== Pseudomonas aeruginosa PA2069, Probable carbamoyl transferase [Q9I246] ==

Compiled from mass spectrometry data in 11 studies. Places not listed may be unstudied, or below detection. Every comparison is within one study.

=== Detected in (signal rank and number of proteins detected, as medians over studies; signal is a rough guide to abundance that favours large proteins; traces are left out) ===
  cultured cells	rank 460 of 3100 (8 studies, middle half 280 to 900)
  cultured cells (Pseudomonas aeruginosa with Pseudomonas phage phiKZ)	rank 600 of 3000 (2 studies, 570 to 630)

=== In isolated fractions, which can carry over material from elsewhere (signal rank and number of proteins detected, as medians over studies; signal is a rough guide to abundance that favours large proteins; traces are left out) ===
  cultured cells, cell surface	rank 130 of 930 (1 study)
  cultured cells, culture medium	rank 110 of 440 (1 study)

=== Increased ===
  Pseudomonas aeruginosa clinical isolate LESB58 grown in cation-adjusted Mueller-Hinton broth | hydrogen peroxide (2 h) vs untreated 2 h control | 1.7-fold (n=4)

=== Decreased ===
  Pseudomonas aeruginosa clinical isolate LESB58 grown in cation-adjusted Mueller-Hinton broth | carbenicillin (4 h) vs untreated 4 h control | 3.3-fold (n=4)
  Pseudomonas aeruginosa cultured in LB medium to early stationary phase | oxaborole-resistant mutant 5 vs wild type | 4.8-fold (n=4)
  Pseudomonas aeruginosa cultured in LB medium to early stationary phase | oxaborole-resistant mutant 7 vs wild type | 4.7-fold (n=4)
  Pseudomonas aeruginosa cultured in LB medium to early stationary phase | oxaborole-resistant mutant 10 vs wild type | 5.3-fold (n=4)
  Pseudomonas aeruginosa cultured in LB medium to early stationary phase | oxaborole-resistant mutant 11 vs wild type | quantified only in Wild type (n=4)